Oryza sativa Os09g0425900 (Os09g0425900 protein)

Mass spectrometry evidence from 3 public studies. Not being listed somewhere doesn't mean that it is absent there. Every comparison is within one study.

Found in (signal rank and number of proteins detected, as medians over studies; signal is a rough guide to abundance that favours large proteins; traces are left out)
leaf | no. 2900 of 7700 (2 studies, 2800 to 3000)
seed | no. 3100 of 6000 (1 study)

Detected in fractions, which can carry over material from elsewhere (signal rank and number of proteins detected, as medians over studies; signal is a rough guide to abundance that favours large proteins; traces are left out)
shoot, extracellular vesicles | no. 880 of 3900 (1 study)